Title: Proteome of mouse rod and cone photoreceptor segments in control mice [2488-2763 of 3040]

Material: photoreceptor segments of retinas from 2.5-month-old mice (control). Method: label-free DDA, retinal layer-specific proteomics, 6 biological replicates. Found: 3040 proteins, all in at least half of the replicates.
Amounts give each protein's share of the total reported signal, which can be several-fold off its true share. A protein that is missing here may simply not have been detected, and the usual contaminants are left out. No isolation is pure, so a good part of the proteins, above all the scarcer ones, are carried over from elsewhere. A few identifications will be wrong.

U6 snRNA-associated Sm-like protein LSm6 (Lsm6) [P62313]: 4.7 ppm; Arginine and glutamate-rich protein 1 (Arglu1) [Q3UL36]: 4.7 ppm; Cohesin subunit SA-2 (Stag2) [O35638]: 4.7 ppm; Zinc finger protein 787 (Znf787) [Q8BIF9]: 4.6 ppm; Transmembrane protein 201 (Tmem201) [A2A8U2]: 4.6 ppm; Partner of Y14 and mago (Pym1) [Q8CHP5]: 4.6 ppm; BolA-like protein 1 (Bola1) [Q9D8S9]: 4.6 ppm; Vesicular inhibitory amino acid transporter (Slc32a1) [O35633]: 4.5 ppm; NHP2-like protein 1 (Snu13) [Q9D0T1]: 4.5 ppm; U2 small nuclear ribonucleoprotein A' (Snrpa1) [P57784]: 4.5 ppm; Ufm1-specific protease 2 (Ufsp2) [Q99K23]: 4.5 ppm; Protein THEM6 (Them6) [Q80ZW2]: 4.5 ppm; BAG family molecular chaperone regulator 5 (Bag5) [Q8CI32]: 4.5 ppm; Glycoprotein endo-alpha-1,2-mannosidase-like protein (Maneal) [Q6P1J0]: 4.5 ppm; Serine/threonine-protein kinase VRK3 (Vrk3) [Q8K3G5]: 4.5 ppm; Pumilio homolog 1 (Pum1) [Q80U78]: 4.5 ppm; Histone-lysine N-methyltransferase SETD7 (Setd7) [Q8VHL1]: 4.4 ppm; Holocytochrome c-type synthase (Hccs) [P53702]: 4.4 ppm; Protein FAM234A (Fam234a) [Q8C0Z1]: 4.4 ppm; UBX domain-containing protein 6 (Ubxn6) [Q99PL6]: 4.4 ppm.
Nucleobindin-2 (Nucb2) [P81117]: 4.4 ppm; Protein odr-4 homolog (Odr4) [Q4PJX1]: 4.4 ppm; Cytoplasmic FMR1-interacting protein 1 (Cyfip1) [Q7TMB8]: 4.4 ppm; Cyclic AMP-responsive element-binding protein 1 (Creb1) [Q01147]: 4.4 ppm; RNA binding motif protein, X-linked-like-1 (Rbmxl1) [Q91VM5]: 4.4 ppm; Large neutral amino acids transporter small subunit 1 (Slc7a5) [Q9Z127]: 4.3 ppm; Copper chaperone for superoxide dismutase (Ccs) [Q9WU84]: 4.3 ppm; Heat shock factor-binding protein 1 (Hsbp1) [Q9CQZ1]: 4.3 ppm; Exosome complex component RRP40 (Exosc3) [Q7TQK4]: 4.3 ppm; Cytoskeleton-associated protein 4 (Ckap4) [Q8BMK4]: 4.3 ppm; Thioredoxin-related transmembrane protein 4 (Tmx4) [Q8C0L0]: 4.3 ppm; Coiled-coil domain-containing protein 127 (Ccdc127) [Q3TC33]: 4.3 ppm; Adenosine 5'-monophosphoramidase HINT3 (Hint3) [Q9CPS6]: 4.3 ppm; Zinc finger protein 638 (Znf638) [Q61464]: 4.3 ppm; Zinc finger CCCH domain-containing protein 11A (Zc3h11a) [Q6NZF1]: 4.3 ppm; Vacuolar protein sorting-associated protein 26B (Vps26b) [Q8C0E2]: 4.3 ppm; DDRGK domain-containing protein 1 (Ddrgk1) [Q80WW9]: 4.3 ppm; Microtubule-associated protein 1S (Map1s) [Q8C052]: 4.3 ppm; Prolyl-tRNA synthetase associated domain-containing protein 1 (Prorsd1) [Q9D820]: 4.3 ppm; Armadillo repeat-containing protein 6 (Armc6) [Q8BNU0]: 4.2 ppm.
Arfaptin-2 (Arfip2) [Q8K221]: 4.2 ppm; PRKR-interacting protein 1 (Prkrip1) [Q9CWV6]: 4.2 ppm; Telomeric repeat-binding factor 2-interacting protein 1 (Terf2ip) [Q91VL8]: 4.2 ppm; Renin receptor (Atp6ap2) [Q9CYN9]: 4.2 ppm; Protein rogdi homolog (Rogdi) [Q3TDK6]: 4.2 ppm; Adapter Sh3bgrl (Sh3bgrl) [Q9JJU8]: 4.2 ppm; Importin subunit alpha-5 (Kpna1) [Q60960]: 4.2 ppm; Sorcin (Sri) [Q6P069]: 4.2 ppm; Complexin-3 (Cplx3) [Q8R1B5]: 4.2 ppm; THO complex subunit 3 (Thoc3) [Q8VE80]: 4.2 ppm; Mitochondrial tRNA-specific 2-thiouridylase 1 (Trmu) [Q9DAT5]: 4.2 ppm; Ubiquitin-conjugating enzyme E2 K (Ube2k) [P61087]: 4.2 ppm; Zinc finger RNA-binding protein (Zfr) [O88532]: 4.2 ppm; Plectin (Plec) [Q9QXS1]: 4.1 ppm; Tubulin polymerization-promoting protein (Tppp) [Q7TQD2]: 4.1 ppm; Prolyl endopeptidase-like (Prepl) [Q8C167]: 4.1 ppm; Trans-Golgi network integral membrane protein 1 (Tgoln1) [Q62313]: 4.1 ppm; Dual specificity protein phosphatase 3 (Dusp3) [Q9D7X3]: 4.1 ppm; Cysteine-rich protein 2 (Crip2) [Q9DCT8]: 4.1 ppm; Double-stranded RNA-binding protein Staufen homolog 1 (Stau1) [Q9Z108]: 4.1 ppm.
Tectonin beta-propeller repeat-containing protein 1 (Tecpr1) [Q80VP0]: 4.1 ppm; Lysine-specific demethylase 3B (Kdm3b) [Q6ZPY7]: 4.1 ppm; ER membrane protein complex subunit 2 (Emc2) [Q9CRD2]: 4.1 ppm; Importin-4 (Ipo4) [Q8VI75]: 4 ppm; DNA fragmentation factor subunit alpha (Dffa) [O54786]: 4 ppm; NAD-dependent protein deacetylase sirtuin-3 (Sirt3) [Q8R104]: 4 ppm; X-ray repair cross-complementing protein 5 (Xrcc5) [P27641]: 4 ppm; Arf-GAP with GTPase, ANK repeat and PH domain-containing protein 3 (Agap3) [Q8VHH5]: 4 ppm; Outer dense fiber protein 2 (Odf2) [A3KGV1]: 4 ppm; Casein kinase I isoform gamma-3 (Csnk1g3) [Q8C4X2]: 4 ppm; PDZ domain-containing protein 8 (Pdzd8) [B9EJ80]: 4 ppm; Mitochondrial antiviral-signaling protein (Mavs) [Q8VCF0]: 4 ppm; La-related protein 4 (Larp4) [Q8BWW4]: 4 ppm; Serine/threonine-protein phosphatase PP1-alpha catalytic subunit (Ppp1ca) [P62137]: 3.9 ppm; Golgin subfamily A member 3 (Golga3) [P55937]: 3.9 ppm; Calcium-transporting ATPase type 2C member 1 (Atp2c1) [Q80XR2]: 3.9 ppm; F-box only protein 2 (Fbxo2) [Q80UW2]: 3.9 ppm; Acyl-CoA:lysophosphatidylglycerol acyltransferase 1 (Lpgat1) [Q91YX5]: 3.9 ppm; H(+)/Cl(-) exchange transporter 3 (Clcn3) [P51791]: 3.9 ppm; Dr1-associated corepressor (Drap1) [Q9D6N5]: 3.9 ppm.
mRNA export factor (Rae1) [Q8C570]: 3.9 ppm; Vacuolar protein sorting-associated protein 28 homolog (Vps28) [Q9D1C8]: 3.9 ppm; Ester hydrolase C11orf54 homolog (Q91V76): 3.9 ppm; La-related protein 7 (Larp7) [Q05CL8]: 3.9 ppm; Zinc finger protein RFP (Trim27) [Q62158]: 3.9 ppm; Spermidine synthase (Srm) [Q64674]: 3.8 ppm; MRG/MORF4L-binding protein (Mrgbp) [Q9DAT2]: 3.8 ppm; Cytosolic 10-formyltetrahydrofolate dehydrogenase (Aldh1l1) [Q8R0Y6]: 3.8 ppm; N-alpha-acetyltransferase 50 (Naa50) [Q6PGB6]: 3.8 ppm; Protein RD3 (Rd3) [Q8BRE0]: 3.8 ppm; Beta-crystallin B3 (Crybb3) [Q9JJU9]: 3.8 ppm; Beta-crystallin A4 (Cryba4) [Q9JJV0]: 3.8 ppm; Nuclear pore complex protein Nup98-Nup96 (Nup98) [Q6PFD9]: 3.7 ppm; Oxysterol-binding protein-related protein 8 (Osbpl8) [B9EJ86]: 3.7 ppm; Progestin and adipoQ receptor family member 4 (Paqr4) [Q9JJE4]: 3.7 ppm; Insulin-like growth factor 1 receptor (Igf1r) [Q60751]: 3.7 ppm; Sorbitol dehydrogenase (Sord) [Q64442]: 3.7 ppm; REST corepressor 1 (Rcor1) [Q8CFE3]: 3.7 ppm; Nuclear inhibitor of protein phosphatase 1 (Ppp1r8) [Q8R3G1]: 3.7 ppm; Mesoderm-specific transcript protein (Mest) [Q07646]: 3.7 ppm.
Exostosin-like 2 (Extl2) [Q9ES89]: 3.7 ppm; DNA polymerase beta (Polb) [Q8K409]: 3.6 ppm; NAD(P)H oxidoreductase RTN4IP1, mitochondrial (Rtn4ip1) [Q924D0]: 3.6 ppm; Homeobox protein OTX2 (Otx2) [P80206]: 3.6 ppm; X-ray repair cross-complementing protein 6 (Xrcc6) [P23475]: 3.6 ppm; Tetratricopeptide repeat protein 1 (Ttc1) [Q91Z38]: 3.6 ppm; Ubiquitin carboxyl-terminal hydrolase 19 (Usp19) [Q3UJD6]: 3.6 ppm; Serine/threonine-protein kinase TAO1 (Taok1) [Q5F2E8]: 3.6 ppm; Microtubule-associated protein tau (Mapt) [P10637]: 3.6 ppm; Parafibromin (Cdc73) [Q8JZM7]: 3.6 ppm; U4/U6 small nuclear ribonucleoprotein Prp3 (Prpf3) [Q922U1]: 3.6 ppm; Protein PRRC2A (Prrc2a) [Q7TSC1]: 3.6 ppm; RING-type E3 ubiquitin-protein ligase PPIL2 (Ppil2) [Q9D787]: 3.6 ppm; Peptide-N(4)-(N-acetyl-beta-glucosaminyl)asparagine amidase (Ngly1) [Q9JI78]: 3.5 ppm; RWD domain-containing protein 1 (Rwdd1) [Q9CQK7]: 3.5 ppm; Hephaestin (Heph) [Q9Z0Z4]: 3.5 ppm; Serine/threonine-protein kinase tousled-like 2 (Tlk2) [O55047]: 3.5 ppm; Eukaryotic translation initiation factor 1A, X-chromosomal (Eif1ax) [Q8BMJ3]: 3.5 ppm; Transcriptional regulator ATRX (Atrx) [Q61687]: 3.5 ppm; Bisphosphoglycerate mutase (Bpgm) [P15327]: 3.5 ppm.
DCN1-like protein 2 (Dcun1d2) [Q8BZJ7]: 3.5 ppm; Transmembrane 9 superfamily member 4 (Tm9sf4) [Q8BH24]: 3.5 ppm; DENN domain-containing protein 10 (Dennd10) [Q9D8N2]: 3.5 ppm; N-alpha-acetyltransferase 35, NatC auxiliary subunit (Naa35) [Q6PHQ8]: 3.5 ppm; Protein BUD31 homolog (Bud31) [Q6PGH1]: 3.5 ppm; DNA fragmentation factor subunit beta (Dffb) [O54788]: 3.5 ppm; SWI/SNF-related matrix-associated actin-dependent regulator of chromatin subfamily E member 1 (Smarce1) [O54941]: 3.5 ppm; Reticulocalbin-2 (Rcn2) [Q8BP92]: 3.4 ppm; Sodium bicarbonate cotransporter 3 (Slc4a7) [Q8BTY2]: 3.4 ppm; Ran-binding protein 9 (Ranbp9) [P69566]: 3.4 ppm; Epsin-1 (Epn1) [Q80VP1]: 3.4 ppm; Protein enabled homolog (Enah) [Q03173]: 3.4 ppm; Cyclin-dependent kinase 17 (Cdk17) [Q8K0D0]: 3.4 ppm; Eukaryotic translation initiation factor 1 (Eif1) [P48024]: 3.4 ppm; Replication protein A 32 kDa subunit (Rpa2) [Q62193]: 3.4 ppm; Alanine--tRNA ligase, mitochondrial (Aars2) [Q14CH7]: 3.4 ppm; CTP synthase 1 (Ctps1) [P70698]: 3.4 ppm; CCR4-NOT transcription complex subunit 2 (Cnot2) [Q8C5L3]: 3.4 ppm; Solute carrier organic anion transporter family member 4A1 (Slco4a1) [Q8K078]: 3.4 ppm; RNA-binding protein 42 (Rbm42) [Q91V81]: 3.4 ppm.
Zinc finger protein ZPR1 (Zpr1) [Q62384]: 3.3 ppm; Nucleolar and coiled-body phosphoprotein 1 (Nolc1) [E9Q5C9]: 3.3 ppm; Transgelin-3 (Tagln3) [Q9R1Q8]: 3.3 ppm; DNA polymerase delta subunit 3 (Pold3) [Q9EQ28]: 3.3 ppm; Ribonuclease P protein subunit p30 (Rpp30) [O88796]: 3.3 ppm; Protoporphyrinogen oxidase (Ppox) [P51175]: 3.3 ppm; Protein disulfide isomerase Creld2 (Creld2) [Q9CYA0]: 3.3 ppm; DNA-directed RNA polymerases I, II, and III subunit RPABC3 (Polr2h) [Q923G2]: 3.3 ppm; Exopolyphosphatase PRUNE1 (Prune1) [Q8BIW1]: 3.3 ppm; Activity-dependent neuroprotector homeobox protein (Adnp) [Q9Z103]: 3.3 ppm; 2',3'-cyclic-nucleotide 3'-phosphodiesterase (Cnp) [P16330]: 3.3 ppm; Transmembrane and coiled-coil domains protein 2 (Tmcc2) [Q80W04]: 3.3 ppm; Proteasome inhibitor PI31 subunit (Psmf1) [Q8BHL8]: 3.3 ppm; Novel acetylcholine receptor chaperone (Tmem35a) [Q9D328]: 3.3 ppm; Zinc finger protein 22 (Znf22) [Q9ERU3]: 3.3 ppm; Presequence protease, mitochondrial (Pitrm1) [Q8K411]: 3.2 ppm; Ubiquitin carboxyl-terminal hydrolase MINDY-2 (Mindy2) [Q6PDI6]: 3.2 ppm; Beta-crystallin A2 (Cryba2) [Q9JJV1]: 3.2 ppm; Poly [ADP-ribose] polymerase 2 (Parp2) [O88554]: 3.2 ppm; Plasma membrane calcium-transporting ATPase 4 (Atp2b4) [Q6Q477]: 3.2 ppm.
Catechol O-methyltransferase (Comt) [O88587]: 3.2 ppm; Band 4.1-like protein 3 (Epb41l3) [Q9WV92]: 3.2 ppm; Protein strawberry notch homolog 1 (Sbno1) [Q689Z5]: 3.2 ppm; E3 SUMO-protein ligase PIAS3 (Pias3) [O54714]: 3.2 ppm; Splicing factor 45 (Rbm17) [Q8JZX4]: 3.2 ppm; Gamma-tubulin complex component 3 (Tubgcp3) [P58854]: 3.2 ppm; HCLS1-associated protein X-1 (Hax1) [O35387]: 3.2 ppm; HEAT repeat-containing protein 5B (Heatr5b) [Q8C547]: 3.2 ppm; Sigma non-opioid intracellular receptor 1 (Sigmar1) [O55242]: 3.2 ppm; Sortilin (Sort1) [Q6PHU5]: 3.2 ppm; Collagen alpha-2(VI) chain (Col6a2) [Q02788]: 3.2 ppm; Protein WWC2 (Wwc2) [Q6NXJ0]: 3.2 ppm; Lysine-specific demethylase PHF2 (Phf2) [Q9WTU0]: 3.1 ppm; E3 ubiquitin-protein ligase XIAP (Xiap) [Q60989]: 3.1 ppm; Sorting nexin-2 (Snx2) [Q9CWK8]: 3.1 ppm; NADH dehydrogenase [ubiquinone] 1 alpha subcomplex assembly factor 2 (Ndufaf2) [Q59J78]: 3.1 ppm; Uridine diphosphate glucose pyrophosphatase NUDT14 (Nudt14) [Q9D142]: 3.1 ppm; Nitric oxide synthase-interacting protein (Nosip) [Q9D6T0]: 3.1 ppm; Acetyl-coenzyme A synthetase, cytoplasmic (Acss2) [Q9QXG4]: 3.1 ppm; Histone chaperone ASF1A (Asf1a) [Q9CQE6]: 3.1 ppm.
RNA-binding protein 26 (Rbm26) [Q6NZN0]: 3.1 ppm; Polypyrimidine tract-binding protein 1 (Ptbp1) [P17225]: 3.1 ppm; 2-methoxy-6-polyprenyl-1,4-benzoquinol methylase, mitochondrial (Coq5) [Q9CXI0]: 3.1 ppm; Prefoldin subunit 3 (Vbp1) [P61759]: 3 ppm; DNA ligase 1 (Lig1) [P37913]: 3 ppm; Ubiquitin-fold modifier 1 (Ufm1) [P61961]: 3 ppm; tRNA (34-2'-O)-methyltransferase regulator WDR6 (Wdr6) [Q99ME2]: 3 ppm; AN1-type zinc finger protein 6 (Zfand6) [Q9DCH6]: 3 ppm; Plastin-1 (Pls1) [Q3V0K9]: 3 ppm; Transmembrane anterior posterior transformation protein 1 (Tapt1) [Q4VBD2]: 2.9 ppm; F-box-like/WD repeat-containing protein TBL1X (Tbl1x) [Q9QXE7]: 2.9 ppm; HBS1-like protein (Hbs1l) [Q69ZS7]: 2.9 ppm; EH domain-containing protein 4 (Ehd4) [Q9EQP2]: 2.9 ppm; General transcription factor 3C polypeptide 4 (Gtf3c4) [Q8BMQ2]: 2.9 ppm; Fatty acid-binding protein, brain (Fabp7) [P51880]: 2.9 ppm; Phosphatidylinositol 3-kinase regulatory subunit alpha (Pik3r1) [P26450]: 2.8 ppm; Nuclear pore complex protein Nup107 (Nup107) [Q8BH74]: 2.8 ppm; NADH dehydrogenase [ubiquinone] 1 beta subcomplex subunit 6 (Ndufb6) [Q3UIU2]: 2.8 ppm; DCC-interacting protein 13-beta (Appl2) [Q8K3G9]: 2.8 ppm; CAAX prenyl protease 1 homolog (Zmpste24) [Q80W54]: 2.8 ppm.
Stomatin (Stom) [P54116]: 2.8 ppm; Neurofascin (Nfasc) [Q810U3]: 2.8 ppm; Coiled-coil domain-containing protein 25 (Ccdc25) [Q78PG9]: 2.8 ppm; Nuclear pore complex protein Nup54 (Nup54) [Q8BTS4]: 2.8 ppm; Cyclin-dependent kinase 9 (Cdk9) [Q99J95]: 2.8 ppm; RWD domain-containing protein 4 (Rwdd4) [Q9CPR1]: 2.8 ppm; Dual specificity tyrosine-phosphorylation-regulated kinase 1A (Dyrk1a) [Q61214]: 2.8 ppm; N(6)-adenosine-methyltransferase catalytic subunit METTL3 (Mettl3) [Q8C3P7]: 2.8 ppm; Elongation factor 1-alpha 2 (Eef1a2) [P62631]: 2.8 ppm; Histone H3.2 (H3c2) [P84228]: 2.7 ppm; Sideroflexin-5 (Sfxn5) [Q925N0]: 2.7 ppm; 55 kDa erythrocyte membrane protein (Mpp1) [P70290]: 2.7 ppm; UDP-glucose 4-epimerase (Gale) [Q8R059]: 2.7 ppm; Glycosaminoglycan xylosylkinase (Fam20b) [Q8VCS3]: 2.7 ppm; A-kinase anchor protein 8 (Akap8) [Q9DBR0]: 2.7 ppm; Ragulator complex protein LAMTOR1 (Lamtor1) [Q9CQ22]: 2.7 ppm; Glycogen [starch] synthase, muscle (Gys1) [Q9Z1E4]: 2.7 ppm; Integrin beta-8 (Itgb8) [Q0VBD0]: 2.7 ppm; 3-beta-hydroxysteroid-Delta(8),Delta(7)-isomerase (Ebp) [P70245]: 2.7 ppm; Signal transducer and activator of transcription 3 (Stat3) [P42227]: 2.7 ppm.
Nidogen-2 (Nid2) [O88322]: 2.7 ppm; Atypical kinase COQ8A, mitochondrial (Coq8a) [Q60936]: 2.7 ppm; ERO1-like protein alpha (Ero1a) [Q8R180]: 2.6 ppm; Hemoglobin subunit beta-2 (Hbb-b2) [P02089]: 2.6 ppm; Multivesicular body subunit 12A (Mvb12a) [Q78HU3]: 2.6 ppm; Alpha-1-syntrophin (Snta1) [Q61234]: 2.6 ppm; Cyclin-dependent kinase 19 (Cdk19) [Q8BWD8]: 2.6 ppm; Large ribosomal subunit protein uL4m (Mrpl4) [Q9DCU6]: 2.6 ppm; Protein GPR108 (Gpr108) [Q91WD0]: 2.6 ppm; Brefeldin A-inhibited guanine nucleotide-exchange protein 2 (Arfgef2) [A2A5R2]: 2.6 ppm; Signal-induced proliferation-associated 1-like protein 3 (Sipa1l3) [G3X9J0]: 2.6 ppm; A-kinase anchor protein 8-like (Akap8l) [Q9R0L7]: 2.6 ppm; Leucine-rich repeat, immunoglobulin-like domain and transmembrane domain-containing protein 1 (Lrit1) [Q8K099]: 2.6 ppm; H/ACA ribonucleoprotein complex subunit 1 (Gar1) [Q9CY66]: 2.6 ppm; Glutamate--cysteine ligase regulatory subunit (Gclm) [O09172]: 2.6 ppm; Procollagen galactosyltransferase 1 (Colgalt1) [Q8K297]: 2.6 ppm; 2-hydroxyacyl-CoA lyase 2 (Ilvbl) [Q8BU33]: 2.6 ppm; Phosphopentomutase (Pgm2) [Q7TSV4]: 2.6 ppm; Exosome complex component RRP43 (Exosc8) [Q9D753]: 2.5 ppm; Septin-5 (Septin5) [Q9Z2Q6]: 2.5 ppm.
THO complex subunit 5 homolog (Thoc5) [Q8BKT7]: 2.5 ppm; DCN1-like protein 1 (Dcun1d1) [Q9QZ73]: 2.5 ppm; Aminopeptidase B (Rnpep) [Q8VCT3]: 2.5 ppm; GPI-anchor transamidase (Pigk) [Q9CXY9]: 2.5 ppm; Zinc finger Ran-binding domain-containing protein 2 (Zranb2) [Q9R020]: 2.5 ppm; Nucleolar protein 16 (Nop16) [Q9CPT5]: 2.5 ppm; Polycomb complex protein BMI-1 (Bmi1) [P25916]: 2.5 ppm; Sister chromatid cohesion protein PDS5 homolog A (Pds5a) [Q6A026]: 2.5 ppm; Multifunctional methyltransferase subunit TRM112-like protein (Trmt112) [Q9DCG9]: 2.5 ppm; Dolichyl-diphosphooligosaccharide--protein glycosyltransferase subunit DAD1 (Dad1) [P61804]: 2.4 ppm; Glucosamine-6-phosphate deaminase 1 (Gnpda1) [O88958]: 2.4 ppm; Serine/threonine-protein kinase N2 (Pkn2) [Q8BWW9]: 2.4 ppm; Galactose mutarotase (Galm) [Q8K157]: 2.4 ppm; Glycogen phosphorylase, liver form (Pygl) [Q9ET01]: 2.4 ppm; Vacuolar protein sorting-associated protein 33A (Vps33a) [Q9D2N9]: 2.4 ppm; AP-3 complex subunit sigma-2 (Ap3s2) [Q8BSZ2]: 2.4 ppm; Importin subunit alpha-7 (Kpna6) [O35345]: 2.4 ppm; Centrosomal protein of 76 kDa (Cep76) [Q0VEJ0]: 2.4 ppm; Nuclear valosin-containing protein-like (Nvl) [Q9DBY8]: 2.4 ppm; DNA-directed RNA polymerase II subunit RPB3 (Polr2c) [P97760]: 2.3 ppm.
Nucleoporin SEH1 (Seh1l) [Q8R2U0]: 2.3 ppm; Rho GTPase-activating protein 26 (Arhgap26) [Q6ZQ82]: 2.3 ppm; Transcription elongation factor A protein-like 3 (Tceal3) [Q8R0A5]: 2.3 ppm; Alpha-internexin (Ina) [P46660]: 2.3 ppm; D-3-phosphoglycerate dehydrogenase (Phgdh) [Q61753]: 2.3 ppm; Nucleoporin p58/p45 (Nup58) [Q8R332]: 2.3 ppm; Integrator complex subunit 13 (IntS13) [Q8QZV7]: 2.3 ppm; Protein O-GlcNAcase (Oga) [Q9EQQ9]: 2.3 ppm; Proteasome activator complex subunit 3 (Psme3) [P61290]: 2.3 ppm; DNA mismatch repair protein Msh6 (Msh6) [P54276]: 2.3 ppm; ER membrane protein complex subunit 4 (Emc4) [Q9CZX9]: 2.3 ppm; WW domain-binding protein 11 (Wbp11) [Q923D5]: 2.3 ppm; Muscleblind-like protein 2 (Mbnl2) [Q8C181]: 2.3 ppm; Fatty acid CoA ligase Acsl3 (Acsl3) [Q9CZW4]: 2.3 ppm; C->U-editing enzyme APOBEC-2 (Apobec2) [Q9WV35]: 2.3 ppm; Cellular retinoic acid-binding protein 1 (Crabp1) [P62965]: 2.3 ppm.